## rpoP, Nitrogen regulatory IIA protein in Bordetella pertussis

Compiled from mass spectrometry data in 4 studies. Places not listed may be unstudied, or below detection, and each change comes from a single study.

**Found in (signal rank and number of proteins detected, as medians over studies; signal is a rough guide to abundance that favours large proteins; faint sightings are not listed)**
- cultured cells; #420 of 1500 (4 studies, 270 to 510)

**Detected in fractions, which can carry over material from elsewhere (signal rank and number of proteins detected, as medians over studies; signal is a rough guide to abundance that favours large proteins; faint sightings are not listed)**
- cultured cells, culture medium; #190 of 710 (1 study)

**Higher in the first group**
- hfq deletion vs wild type, both in iron-depleted medium — Bordetella pertussis Tohama I cultured in Steiner-Scholte medium — 1.7x (n=4)

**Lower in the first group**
- JN1 rplN 5'-UTR mutant vs wild type — TCA-precipitated culture supernatant of Bordetella pertussis Tohama I grown in Stainer-Scholte medium — 1.7x (n=3)